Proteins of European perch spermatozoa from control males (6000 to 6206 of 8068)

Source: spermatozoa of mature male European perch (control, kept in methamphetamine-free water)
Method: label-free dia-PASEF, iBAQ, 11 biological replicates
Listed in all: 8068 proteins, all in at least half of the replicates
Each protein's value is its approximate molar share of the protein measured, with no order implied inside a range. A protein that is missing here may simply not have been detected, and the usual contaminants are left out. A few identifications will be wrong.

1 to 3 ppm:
gene	accession	protein
EPR50_G00000720	A0A484DQH2	C2H2-type domain-containing protein
EPR50_G00000990	A0A484DMW2	PH domain-containing protein
EPR50_G00002130	A0A484DNZ1	Peptidase M12B domain-containing protein
EPR50_G00005480	A0A484DP04	Protein kinase domain-containing protein
EPR50_G00006820	A0A484DS40	OCEL domain-containing protein
EPR50_G00007630	A0A484DPU4	Cytochrome P450 1A1
EPR50_G00011360	A0A484DLU6	FAM83 N-terminal domain-containing protein
EPR50_G00012860	A0A484DL65	Fibrillar collagen NC1 domain-containing protein
EPR50_G00013340	A0A484DN14	HOOK N-terminal domain-containing protein
EPR50_G00016650	A0A484DKU4	SAM domain-containing protein
EPR50_G00018490	A0A484DLK5	GTPase activating protein (SH3 domain) binding protein 2
EPR50_G00022190	A0A484DGK7	DDHD domain-containing protein
EPR50_G00022490	A0A484DGM4	C2 domain-containing protein
EPR50_G00029210	A0A484DIF0	Uncharacterized protein
EPR50_G00030420	A0A484DIT3	Coiled-coil domain-containing protein 9
EPR50_G00031780	A0A484DLB2	Exocyst complex component Sec6
EPR50_G00033070	A0A484DET5	RING-type E3 ubiquitin transferase
EPR50_G00038070	A0A484DED8	Hyaluronidase
EPR50_G00042140	A0A484DF26	DH domain-containing protein
EPR50_G00046760	A0A484DAA7	non-specific serine/threonine protein kinase
EPR50_G00054650	A0A484DC82	RING-type E3 ubiquitin transferase
EPR50_G00055100	A0A484DCE9	mRNA export factor GLE1
EPR50_G00057390	A0A484DCY9	DUF4455 domain-containing protein
EPR50_G00059390	A0A484D7U2	BMP-binding endothelial regulator protein
EPR50_G00060220	A0A484D7V6	Phosphoinositide phospholipase C
EPR50_G00061000	A0A484D829	VASt domain-containing protein
EPR50_G00063800	A0A484D864	Protein kinase domain-containing protein
EPR50_G00065020	A0A484DB64	Pre-rRNA-processing protein Ipi1 N-terminal domain-containing protein
EPR50_G00065670	A0A484D9X4	Oxysterol-binding protein
EPR50_G00066050	A0A484D935	Protein 4.1
EPR50_G00067660	A0A484D968	BTB domain-containing protein
EPR50_G00069490	A0A484D9Q9	adenylate cyclase
EPR50_G00070740	A0A484DCH2	Regulating synaptic membrane exocytosis protein 2
EPR50_G00072070	A0A484D453	BTB domain-containing protein
EPR50_G00072870	A0A484D4G0	SOGA coiled-coil domain-containing protein
EPR50_G00073290	A0A484D6G2	Protein bicaudal D homolog 2-like
EPR50_G00073360	A0A484D4W6	Coiled-coil domain-containing protein
EPR50_G00073920	A0A484D4X5	glutaminase
EPR50_G00075290	A0A484D5H4	Pre-mRNA-processing factor 6
EPR50_G00077730	A0A484D5V9	PGC-1 and ERR-induced regulator in muscle protein 1
EPR50_G00080520	A0A484D8T0	ubiquitinyl hydrolase 1
EPR50_G00081850	A0A484D752	ubiquitinyl hydrolase 1
EPR50_G00082600	A0A484D1A6	VPS9 domain-containing protein
EPR50_G00083460	A0A484D1H2	Bromo domain-containing protein
EPR50_G00084200	A0A484D3H5	NACHT LRR and PYD domain-containing protein
EPR50_G00086760	A0A484D2F9	Caldesmon 1b
EPR50_G00097930	A0A484CZN5	Amidase domain-containing protein
EPR50_G00101050	A0A484D0C1	Anoctamin
EPR50_G00111430	A0A484CY40	non-specific serine/threonine protein kinase
EPR50_G00113250	A0A484CS54	Titin
EPR50_G00114300	A0A484CUL9	VWFA domain-containing protein
EPR50_G00117600	A0A484CV83	Cadherin domain-containing protein
EPR50_G00118220	A0A484CVF9	DDB1- and CUL4-associated factor 17
EPR50_G00120200	A0A484CVY0	Abnormal spindle-like microcephaly-associated protein ASH domain-containing protein
EPR50_G00121030	A0A484CW72	PCI domain-containing protein
EPR50_G00122340	A0A484CNV0	Sulfatase N-terminal domain-containing protein
EPR50_G00123860	A0A484CTE8	AAA+ ATPase domain-containing protein
EPR50_G00131430	A0A484CRK7	Uncharacterized protein
EPR50_G00132970	A0A484CV25	IF rod domain-containing protein
EPR50_G00136990	A0A484CLR1	Histone acetyltransferase
EPR50_G00140700	A0A484CSS0	FAD-dependent oxidoreductase domain-containing protein 1
EPR50_G00144610	A0A484CI14	SMB domain-containing protein
EPR50_G00145710	A0A484CK66	ETS domain-containing protein
EPR50_G00146760	A0A484CIR2	Uncharacterized protein
EPR50_G00153570	A0A484CEL9	ZP domain-containing protein
EPR50_G00154900	A0A484CL47	Myosin tail domain-containing protein
EPR50_G00164570	A0A484CN85	IF rod domain-containing protein
EPR50_G00165320	A0A484CKP6	MYND-type domain-containing protein
EPR50_G00166600	A0A484CIN4	Fibronectin type-III domain-containing protein
EPR50_G00169280	A0A484CJL4	Tyrosine-protein kinase
EPR50_G00170450	A0A484CJW6	J domain-containing protein
EPR50_G00170740	A0A484CJM7	Ras-GEF domain-containing protein
EPR50_G00176470	A0A484CIZ3	ARID domain-containing protein
EPR50_G00176930	A0A484CGR9	Prosaposin
EPR50_G00177560	A0A484CBB0	VWFA domain-containing protein
EPR50_G00178150	A0A484CBJ4	VWFA domain-containing protein
EPR50_G00179150	A0A484CH89	Discs, large homolog 5a (Drosophila)
EPR50_G00180580	A0A484CHP1	Glycosyl hydrolase family 13 catalytic domain-containing protein
EPR50_G00182270	A0A484CI40	Kinesin motor domain-containing protein
EPR50_G00185710	A0A484C873	Forkhead box protein N3
EPR50_G00186820	A0A484C9V4	FERM domain-containing protein
EPR50_G00187930	A0A484CEX6	Acetyl-coenzyme A synthetase
EPR50_G00190580	A0A484C9R3	Dystrobrevin
EPR50_G00199950	A0A484C833	Uncharacterized protein
EPR50_G00206570	A0A484C4W3	TLDc domain-containing protein
EPR50_G00207880	A0A484C5Z0	Ras-GEF domain-containing protein
EPR50_G00212210	A0A484C2C5	Neurotrypsin
EPR50_G00213620	A0A484C7H9	DBF4-type domain-containing protein
EPR50_G00215190	A0A484C2Q1	PH domain-containing protein
EPR50_G00215200	A0A484C3M1	TIR domain-containing protein
EPR50_G00218310	A0A484C345	Coiled-coil domain-containing protein 57
EPR50_G00218400	A0A484C9I1	Dynein heavy chain tail domain-containing protein
EPR50_G00218770	A0A484C3U3	Rho-GAP domain-containing protein
EPR50_G00218910	A0A484C3V1	Methionine synthase
EPR50_G00220190	A0A484C0B7	HP domain-containing protein
EPR50_G00227780	A0A484C173	DUF4708 domain-containing protein
EPR50_G00228900	A0A484BYW0	RanBD1 domain-containing protein
EPR50_G00229310	A0A484BYY0	F-box domain-containing protein
EPR50_G00229430	A0A484BZ16	Sema domain-containing protein
EPR50_G00232750	A0A484BZM6	Solute carrier organic anion transporter family member
EPR50_G00238430	A0A484BZD5	C2H2-type domain-containing protein
PFLUV_G00002780	A0A6A5FQ89	FAM83 N-terminal domain-containing protein
PFLUV_G00005440	A0A6A5FRH4	ethanolamine-phosphate cytidylyltransferase
PFLUV_G00005610	A0A6A5FNI7	EF-hand domain-containing protein
PFLUV_G00007780	A0A6A5FQ46	PiggyBac transposable element-derived protein domain-containing protein
PFLUV_G00011620	A0A6A5FS04	Uncharacterized protein
PFLUV_G00012600	A0A6A5FS87	VWFA domain-containing protein
PFLUV_G00014630	A0A6A5EUU2	Uncharacterized protein
PFLUV_G00014910	A0A6A5FG42	B30.2/SPRY domain-containing protein
PFLUV_G00015080	A0A6A5FMY6	NACHT domain-containing protein
PFLUV_G00017370	A0A6A5FDZ8	Spectrin beta chain
PFLUV_G00018000	A0A6A5FE45	Rab-GAP TBC domain-containing protein
PFLUV_G00018710	A0A6A5FEA3	Eukaryotic translation initiation factor 4 gamma 1
PFLUV_G00022500	A0A6A5FR94	protein kinase C
PFLUV_G00023790	A0A6A5FP26	Phosphoinositide phospholipase C
PFLUV_G00028230	A0A6A5FJM4	RING-type domain-containing protein
PFLUV_G00028580	A0A6A5ESP3	Anoctamin
PFLUV_G00032140	A0A6A5FQJ1	RNA polymerase-associated protein CTR9 homolog
PFLUV_G00036370	A0A6A5FFS7	BRCT domain-containing protein
PFLUV_G00039390	A0A6A5FKJ4	FERM domain-containing protein
PFLUV_G00048490	A0A6A5FD69	DH domain-containing protein
PFLUV_G00048550	A0A6A5FKM1	Zinc finger ZPR1-type domain-containing protein
PFLUV_G00051710	A0A6A5FMG2	Uncharacterized protein
PFLUV_G00054540	A0A6A5FIX7	Peptidase S9 prolyl oligopeptidase catalytic domain-containing protein
PFLUV_G00055910	A0A6A5FEL7	Ankyrin repeat and SAM domain-containing protein 1A
PFLUV_G00057790	A0A6A5FJN1	LRRNT domain-containing protein
PFLUV_G00058580	A0A6A5EMD8	Formin-like protein 3
PFLUV_G00061670	A0A6A5EN62	RUN domain-containing protein
PFLUV_G00061870	A0A6A5EN81	Bromodomain and PHD finger-containing protein 3
PFLUV_G00061990	A0A6A5FE15	UDENN domain-containing protein
PFLUV_G00063450	A0A6A5FKN1	TPX2 C-terminal domain-containing protein
PFLUV_G00066320	A0A6A5EHP2	CUB domain-containing protein
PFLUV_G00072900	A0A6A5F3Z8	Enkurin domain-containing protein
PFLUV_G00074600	A0A6A5FHH8	Uncharacterized protein
PFLUV_G00081200	A0A6A5EZP4	C2H2-type domain-containing protein
PFLUV_G00081850	A0A6A5EEF8	WASH complex subunit 5
PFLUV_G00082250	A0A6A5F337	IMD domain-containing protein
PFLUV_G00085340	A0A6A5EFH0	Adenosine deaminase RNA specific
PFLUV_G00085680	A0A6A5FBE1	BTB domain-containing protein
PFLUV_G00088940	A0A6A5F1M2	SH3 domain-binding protein 5
PFLUV_G00091930	A0A6A5F266	Uncharacterized protein
PFLUV_G00093200	A0A6A5F430	Diacylglycerol kinase
PFLUV_G00093630	A0A6A5F5K6	C2H2-type domain-containing protein
PFLUV_G00093780	A0A6A5FA74	C2H2-type domain-containing protein
PFLUV_G00097590	A0A6A5F6C5	DNA 3-5 helicase
PFLUV_G00099120	A0A6A5F577	Tight junction protein ZO-1-like
PFLUV_G00110600	A0A6A5F2L2	Fibrillar collagen NC1 domain-containing protein
PFLUV_G00115440	A0A6A5EVR1	Nance-Horan syndrome a (congenital cataracts and dental anomalies)
PFLUV_G00121430	A0A6A5F2N1	DUF4683 domain-containing protein
PFLUV_G00129640	A0A6A5ELW6	Actin interacting protein 3-like C-terminal domain-containing protein
PFLUV_G00129850	A0A6A5E3I8	BTB domain-containing protein
PFLUV_G00133180	A0A6A5F4W8	K Homology domain-containing protein
PFLUV_G00133300	A0A6A5EMW6	Protein kinase domain-containing protein
PFLUV_G00135060	A0A6A5EXH7	t-SNARE coiled-coil homology domain-containing protein
PFLUV_G00136340	A0A6A5E5A9	Tenascin-R
PFLUV_G00138600	A0A6A5F4Y8	C2H2-type domain-containing protein
PFLUV_G00140990	A0A6A5EU67	TOG domain-containing protein
PFLUV_G00146840	A0A6A5F386	DUF4592 domain-containing protein
PFLUV_G00148630	A0A6A5E3B9	3-beta hydroxysteroid dehydrogenase/isomerase domain-containing protein
PFLUV_G00152830	A0A6A5ER92	BTB domain-containing protein
PFLUV_G00155580	A0A6A5EZE3	Shugoshin C-terminal domain-containing protein
PFLUV_G00157230	A0A6A5ETL4	RING-type E3 ubiquitin transferase
PFLUV_G00157410	A0A6A5E078	dual-specificity kinase
PFLUV_G00158810	A0A6A5E1B8	Uncharacterized protein
PFLUV_G00159570	A0A6A5F0B4	Fibrillar collagen NC1 domain-containing protein
PFLUV_G00163540	A0A6A5EPW5	Dedicator of cytokinesis protein 11
PFLUV_G00165030	A0A6A5DYZ8	Coiled-coil domain-containing protein 149
PFLUV_G00166260	A0A6A5DY14	DNA helicase
PFLUV_G00167540	A0A6A5DZB8	Bloodthirsty-related gene family, member 12
PFLUV_G00171760	A0A6A5DZZ1	RNA methyltransferase
PFLUV_G00173330	A0A6A5EU60	AIG1-type G domain-containing protein
PFLUV_G00178510	A0A6A5EL27	KN motif and ankyrin repeat domain-containing protein 2
PFLUV_G00178790	A0A6A5EAN1	ubiquitinyl hydrolase 1
PFLUV_G00190910	A0A6A5ER53	Telomerase-binding protein EST1A
PFLUV_G00191280	A0A6A5DV21	Transient receptor ion channel domain-containing protein
PFLUV_G00193790	A0A6A5ESR5	Ig-like domain-containing protein
PFLUV_G00201470	A0A6A5ENA5	[Histone H3]-dimethyl-L-lysine(36) demethylase
PFLUV_G00203180	A0A6A5EU39	Mtr4 exosome RNA helicase
PFLUV_G00203310	A0A6A5EF92	Uncharacterized protein
PFLUV_G00206680	A0A6A5EB07	Myosin VB
PFLUV_G00207910	A0A6A5ED18	Tubulin/FtsZ GTPase domain-containing protein
PFLUV_G00208490	A0A6A5EBF8	WH1 domain-containing protein
PFLUV_G00209020	A0A6A5EQC4	Ig-like domain-containing protein
PFLUV_G00212800	A0A6A5EBU7	C2H2-type domain-containing protein
PFLUV_G00213770	A0A6A5ECS7	formate--tetrahydrofolate ligase
PFLUV_G00216440	A0A6A5ECY9	Multifunctional protein CAD
PFLUV_G00226890	A0A6A5EB16	RING-type domain-containing protein
PFLUV_G00231740	A0A6A5EFA9	UDP-glucose glycoprotein glucosyltransferase 1
PFLUV_G00232040	A0A6A5DQU1	PH domain-containing protein
PFLUV_G00232370	A0A6A5EFA6	Leucine zipper protein 1
PFLUV_G00235210	A0A6A5EG50	ARID domain-containing protein
PFLUV_G00235930	A0A6A5EA02	Glycine N-methyltransferase
PFLUV_G00236060	A0A6A5EM84	Sema domain-containing protein
PFLUV_G00238780	A0A6A5DZV4	DUF4806 domain-containing protein
PFLUV_G00243360	A0A6A5E453	Phosphoinositide phospholipase C
PFLUV_G00244850	A0A6A5DQ69	SAM domain-containing protein
PFLUV_G00248810	A0A6A5E211	Bms1-type G domain-containing protein
PFLUV_G00250720	A0A6A5E3R5	Protein kinase domain-containing protein
PFLUV_G00255880	A0A6A5DNH2	Peptidase S1 domain-containing protein
PFLUV_G00258130	A0A6A5DPG4	Rho GTPase-activating protein 21
PFLUV_G00259800	A0A6A5EBE8	UBA domain-containing protein
PFLUV_G00262780	A0A6A5E020	phenylalanine 4-monooxygenase
PFLUV_G00262930	A0A6A5DXJ2	C2 domain-containing protein
PFLUV_G00263530	A0A6A5DUH1	Uncharacterized protein
PFLUV_G00266060	A0A6A5DNP5	Lymphoid-restricted membrane protein
PFLUV_G00268090	A0A6A5E2U2	UDENN domain-containing protein
PFLUV_G00272650	A0A6A5DWM1	Phospholipid-transporting ATPase